Ncf2 (Neutrophil cytosol factor 2) in Mus musculus

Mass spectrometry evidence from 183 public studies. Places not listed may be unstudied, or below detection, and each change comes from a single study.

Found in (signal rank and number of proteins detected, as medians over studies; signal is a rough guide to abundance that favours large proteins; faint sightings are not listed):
lung neutrophils [no. 100 of 4000 (2 studies, 90 to 110)]
Hoxb8-derived neutrophils [no. 110 of 3900 (1 study)]
blood myeloid cells [no. 160 of 6000 (1 study)]
N9 microglia [no. 170 of 6300 (1 study)]
bone marrow neutrophils [no. 150 of 3700 (4 studies, 100 to 180)]
liver-recruited macrophages [no. 180 of 4600 (1 study)]
preosteoclasts [no. 270 of 5600 (1 study)]
monocytic MDSCs [no. 160 of 1900 (1 study)]
synovial fluid [no. 170 of 2000 (1 study)]
spinal cord macrophages [no. 390 of 8400 (1 study)]
bone marrow inflammatory monocytes [no. 370 of 6700 (1 study)]
bone marrow monocytes [no. 340 of 4100 (1 study)]
AML cells [no. 410 of 5600 (1 study)]
forearm bone [no. 500 of 6400 (1 study)]
calvaria [no. 440 of 4600 (1 study)]
blood basophils [no. 400 of 3700 (1 study)]
pelvis [no. 520 of 6100 (1 study)]
J774A.1 cells [no. 400 of 3200 (2 studies, 190 to 610)]
alveolar macrophages [no. 460 of 4000 (1 study)]
peritoneal macrophages [no. 600 of 6800 (1 study)]
cultured microglia [no. 620 of 7000 (1 study)]
femur [no. 590 of 6200 (1 study)]
lineage-negative bone marrow cells [no. 480 of 4000 (1 study)]
peritoneal exudate cells [no. 530 of 4700 (1 study)]
Hoxb8-derived macrophages [no. 580 of 5100 (2 studies, 490 to 670)]
immortalized bone marrow-derived macrophages [no. 540 of 4400 (5 studies, 460 to 1300)]
myeloid-derived suppressor cells [no. 150 of 340 (1 study)]
bone marrow-derived macrophages [no. 530 of 3600 (13 studies, middle half 360 to 550)]
bone marrow-derived dendritic cells [no. 490 of 2900 (2 studies, 430 to 540)]
J774A.1 cells (Mus musculus with Mycobacterium smegmatis) [no. 180 of 390 (1 study)]
Hoxb8 progenitor cells [no. 640 of 4800 (1 study)]
BV-2 cells [no. 720 of 6000 (5 studies, 500 to 1200)]
bone marrow-derived dendritic cells (Mus musculus with Murine coronavirus) [no. 500 of 2600 (1 study)]
bone marrow-derived macrophages (Mus musculus with Mycobacterium avium) [no. 470 of 2100 (1 study)]
microglia [no. 760 of 5600 (10 studies, middle half 580 to 1000)]
blood progenitor cells [no. 940 of 8300 (1 study)]
bone marrow [no. 540 of 2600 (5 studies, 190 to 800)]
dorsal root ganglion macrophages [no. 460 of 1900 (1 study)]
IMG microglial cells [no. 960 of 7700 (2 studies, 800 to 1100)]
RAW264.7 cells [no. 680 of 3800 (6 studies, 170 to 920)]
BMA3.1A7 cells [no. 880 of 5500 (1 study)]
immortalized macrophages [no. 720 of 3400 (2 studies, 610 to 830)]
hematopoietic progenitor cells [no. 1000 of 6600 (1 study)]
spleen B cells [no. 1000 of 5900 (2 studies)]
cecal submucosal edema [no. 630 of 2100 (1 study)]
activated B cells [no. 1300 of 7800 (2 studies, 1100 to 1400)]
kidney abscess (Mus musculus with Staphylococcus aureus) [no. 660 of 2100 (1 study)]
peritoneal mast cells [no. 1000 of 4700 (1 study)]
B cells [no. 1200 of 6000 (3 studies, 940 to 1400)]
saliva [no. 860 of 2700 (1 study)]
RAW264.7 cells (Mus musculus with Streptococcus suis) [no. 940 of 2800 (1 study)]
MutuDC cells [no. 1400 of 6400 (1 study)]
marginal zone B cells [no. 1300 of 4900 (1 study)]
gonadal white adipocytes [no. 1600 of 7600 (1 study)]
splenic marginal zone B cells [no. 1300 of 4900 (1 study)]
splenic red pulp macrophages [no. 1500 of 6400 (1 study)]
leukemia stem cells [no. 1600 of 6100 (2 studies, 300 to 2800)]
spleen [no. 1700 of 6300 (12 studies, middle half 1600 to 1900)]
osteoclasts [no. 1200 of 3400 (1 study)]
Hoxb8-FL cells [no. 1200 of 2600 (1 study)]
lung tumor [no. 1800 of 5500 (1 study)]
Ba/F3 cells [no. 1800 of 4900 (3 studies, 1700 to 1900)]
inhibitory forebrain neurons [no. 1600 of 3800 (1 study)]
abscess interface (Mus musculus with Staphylococcus aureus) [no. 1200 of 2200 (1 study)]
naive CD4+ T cells [no. 1500 of 3100 (1 study)]
lung [no. 2300 of 6300 (13 studies, middle half 1300 to 2900)]
epididymal white adipose tissue [no. 2400 of 6200 (3 studies, 2200 to 4200)]
visceral adipose tissue [no. 2900 of 8700 (1 study)]
fetal liver HSPCs [no. 2100 of 3800 (1 study)]
colon [no. 3300 of 8800 (3 studies, 2400 to 4600)]
mast cells [no. 3300 of 6600 (1 study)]
colon (Mus musculus with Citrobacter rodentium) [no. 2800 of 4700 (1 study)]
testis [no. 4000 of 9500 (2 studies, 3600 to 4400)]
subcutaneous adipose tissue [no. 3900 of 8700 (1 study)]
spermatogonia [no. 3600 of 7300 (1 study)]
subcutaneous white adipose tissue [no. 3300 of 6100 (3 studies, 1700 to 3500)]
embryonic fibroblasts [no. 3600 of 6800 (3 studies, 2400 to 4000)]
adipose tissue [no. 3500 of 6500 (1 study)]
forebrain [no. 4000 of 7600 (1 study)]
hippocampus [no. 3800 of 6800 (1 study)]
CD4+ T cells [no. 3600 of 6000 (2 studies, 3000 to 4200)]
diaphragm [no. 3800 of 6100 (1 study)]
kidney glomerulus [no. 4600 of 8800 (1 study)]
cortex [no. 4000 of 6700 (1 study)]
gonadal adipose tissue [no. 4000 of 6400 (1 study)]
neuroblastoma tumor [no. 4600 of 8200 (2 studies, 4100 to 5100)]
cerebral cortex [no. 4200 of 6800 (1 study)]
glomerulus [no. 4100 of 6300 (1 study)]
liver [no. 4300 of 6900 (18 studies, middle half 3400 to 5000)]
glomeruli [no. 5100 of 9700 (1 study)]
liver sinusoidal endothelial cells [no. 4500 of 6500 (1 study)]
thymus [no. 5100 of 7900 (2 studies)]
intestine [no. 5200 of 7800 (2 studies, 5100 to 5300)]
pancreas [no. 5200 of 7900 (1 study)]
brown adipose tissue [no. 5400 of 7900 (1 study)]

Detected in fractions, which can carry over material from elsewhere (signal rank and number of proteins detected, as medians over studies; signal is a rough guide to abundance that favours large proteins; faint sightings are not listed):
bone marrow neutrophils, neutrophil extracellular traps [no. 140 of 4600 (1 study)]
bone marrow neutrophils, neutrophil extracellular traps (Mus musculus with SFTS virus) [no. 200 of 4200 (1 study)]
bone marrow, cytoplasm [no. 280 of 7300 (1 study)]
J774 macrophages, light membranes [no. 530 of 3100 (1 study)]
bone marrow, membranes [no. 980 of 8500 (1 study)]
liver, extracellular matrix [no. 740 of 2800 (1 study)]
gonadal white adipocytes, culture medium [no. 1600 of 6900 (1 study)]

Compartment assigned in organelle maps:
cytosol [RAW264.7 cells]
cytoplasm [liver]

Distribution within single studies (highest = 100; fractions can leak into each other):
spleen 100, lung 84
cultured microglia 100, microglia 44, BV-2 cells 31
bone marrow 100, lung 36, spleen 30, subcutaneous white adipose tissue 19, down to large intestine 6

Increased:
LPS (48 h) vs unchallenged, wild type mice — bronchoalveolar lavage fluid of mice — 5-fold
LPS (48 h) vs unchallenged, mannose receptor knockout mice — bronchoalveolar lavage fluid of mice — 2.6-fold
high-fat diet vs normal chow diet — interscapular brown adipose tissue of mice — 1.8-fold (n=4)
DSS colitis vs untreated — FFPE colon tissue of mice — 5-fold (n=3)
lysolecithin lesion at 14 dpi vs no injection — corpus callosum of mice — quantified only in 14 dpi (n=5)
treated vs untreated — distal colon of mice — 2.5-fold (n=8)
RDEB vs wild type, 10 weeks old — forepaws of mice — 5-fold (n=3)
medium from Atg7 knockout adipocytes vs medium from wild type adipocytes, both on high-fat diet — medium conditioned for 24 h by gonadal white adipose tissue adipocytes from high-fat-diet-fed mice — 2.4-fold (n=4)
day 4 neutrophils vs day 0 progenitors, control cells — neutrophils differentiated from mouse Hoxb8 cells for 4 days vs mouse Hoxb8 cell-derived progenitors, before differentiation — 7.1-fold (n=3)
liver-specific Uox knockout vs control — kidney of mice with hepatocyte-specific Uox deletion and control mice — 3.2-fold (n=6)
CDAHFD vs regular chow — liver of mice — 2.9-fold (n=6)
CCl4 vs olive oil control — liver of male C57BL/6 mice — 1.6-fold (n=3)
hepatocyte Tsc1 knockout with RagA GTP vs wild type — livers of adult female mice after 24 h fasting — 1.8-fold (n=4)
advanced NASH (fibrotic) vs normal — liver of mice — 3.2-fold (n=8)
hepatocyte-specific Atg7 knockout vs control — cytoplasmic fraction of livers from 3-month-old C57BL/6 mice — 7.8-fold
C26 tumour-bearing cachexia vs PBS control, both vehicle-treated — liver of adult male CD2F1 mice — quantified only in cachexia vehicle (n=4)
fast food-mimicking diet vs low-fat diet, both at 22 °C for 24 weeks — liver of adult male mice — 2.2-fold (n=6)
high-fat diet vs normal chow diet — liver of mice — 1.8-fold (n=8)
Nedd4-2 conditional knockout vs control, both on vehicle food — lungs of adult mice with doxycycline-inducible Nedd4-2 deletion in lung epithelial cells and littermate controls — 2-fold (n=8)
LPS vs saline control — lung of adult male C57BL/6 mice — 5.1-fold (n=3)
LPS plus insulin vs saline control — lung of adult male C57BL/6 mice — 5.7-fold (n=3)
bleomycin-induced fibrosis at day 28 vs healthy day 0 — lung tissue of mice — 1.6-fold (n=4)
Bothrops jararaca venom (3 h) vs saline — lung of mice — 2-fold (n=6)
IgE and IL-33 vs untreated — cultured primary mouse mast cells — 2-fold (n=4)
IgE, IL-4 and IL-33 vs untreated — cultured primary mouse mast cells — 1.5-fold (n=4)
monocytic MDSC vs TAM — purified monocytic myeloid-derived suppressor cells differentiated ex vivo from bone marrow of C57BL/6 mice vs ex vivo differentiated bone marrow-derived myeloid cells of C57BL/6 mice cultured in B16F0-MCSF conditioned medium — 4.8-fold (n=3)
cerulein-induced acute pancreatitis vs sham — pancreas of mice — 3.7-fold (n=6)
treated vs untreated — proximal colon of mice — 2.6-fold (n=8)
Pkp2 conditional knockout vs control — right ventricle of mice — 2-fold (n=5)
spared nerve injury vs sham surgery, 14 days after — sciatic nerve of 4-week-old male mice — 1.6-fold (n=6)
imiquimod with vehicle gel vs vehicle gel only — back skin of adult mice — 4.5-fold (n=6)
4 weeks vs 1 week of age — spleen of C57BL/6J mice — 1.6-fold (n=10)

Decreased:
LPS + IL-4 stimulation vs naive — primary B cells from mouse lymph nodes, activated in culture — 2.3-fold (n=3)
LPS and IL-4 (24 h) vs naive — CD19+ B cells sorted from lymph nodes of adult C57BL/6 mice — 1.6-fold (n=3)
anti-CD40 + IL-4 (40 h) vs naive — B cells purified from lymph nodes of adult C57BL/6 mice — 1.6-fold (n=3)
anti-IgM + anti-CD40 (40 h) vs naive — B cells purified from lymph nodes of adult C57BL/6 mice — 1.8-fold (n=3)
anti-IgM + anti-CD40 + IL-4 (40 h) vs naive — B cells purified from lymph nodes of adult C57BL/6 mice — 2.3-fold (n=3)
anti-IgM + IL-4 (40 h) vs naive — B cells purified from lymph nodes of adult C57BL/6 mice — 2-fold (n=3)
4 weeks vs 1 week of age — liver of C57BL/6J mice — 3-fold (n=10)
treadmill exercise training vs sedentary, both on a high-fat diet — liver of mice — 1.5-fold (n=8)
pirfenidone vs vehicle in Nedd4-2 conditional knockout mice — lungs of adult mice with doxycycline-inducible Nedd4-2 deletion in lung epithelial cells and littermate controls — 1.9-fold (n=8)
zileuton vs vehicle gel, both with imiquimod — back skin of adult mice — 2.2-fold (n=6)
cligosiban vs vehicle gel, both with imiquimod — back skin of adult mice — 2.2-fold (n=6)
anti-IL-17RA antibody vs vehicle gel, both with imiquimod — back skin of adult mice — 1.8-fold (n=6)
cold (5 °C) vs thermoneutral (30 °C), 3 weeks — subcutaneous white adipose tissue of male C57BL/6J mice — 2-fold (n=5)

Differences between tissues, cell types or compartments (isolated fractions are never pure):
CD11b-high vs CD11b-low precursors, both from control mice — Mus musculus bone marrow monocytes — 1.6-fold higher (n=4)
lung vs kidney — Mus musculus — quantified only in lung (n=3)
lung vs liver, ZT7 — Mus musculus nuclear extract — 2.8-fold higher (n=3)
sorted mast cells vs total peritoneal exudate cells — Mus musculus — 2.1-fold lower (n=6)
pDC vs cDC2 — Mus musculus — 2.8-fold lower (n=4)

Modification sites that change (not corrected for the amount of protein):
S312 phosphorylation (O70145): Ybx1 shRNA knockdown vs non-targeting shRNA — mouse Ba/F3 pro-B cells expressing JAK2 V617F — 23-fold lower (n=4)
S332 phosphorylation (O70145): JAK2 V617F vs wild-type JAK2, both untreated — mouse Ba/F3 pro-B cells expressing JAK2 — 1.7-fold higher (n=4)
S332 phosphorylation (O70145): pilocarpine-induced status epilepticus vs mock treatment, both 4 h after, diazepam given to both — hippocampus of adult male C57BL/6N mice — 1.3-fold higher (n=4)
S398 phosphorylation (O70145): compound 258 (2 h) vs vehicle (2 h) — muscle bundles of mice — 7.4-fold higher (n=5)